Title: gmppb Mannose-1-phosphate guanylyltransferase catalytic subunit beta, Danio rerio

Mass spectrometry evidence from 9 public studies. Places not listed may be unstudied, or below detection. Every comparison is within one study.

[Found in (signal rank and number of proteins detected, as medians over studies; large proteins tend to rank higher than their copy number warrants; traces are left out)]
  liver  rank 710 of 5200 (1 study)
  PAC2 cells  rank 920 of 6400 (1 study)
  embryo  rank 820 of 3800 (3 studies, 730 to 1900)
  larva  rank 2000 of 6000 (1 study)
  atrium  rank 2200 of 5300 (1 study)
  ventricle  rank 2300 of 5000 (1 study)
  sperm  rank 2200 of 4700 (1 study)
  larval trunk  rank 2800 of 5700 (1 study)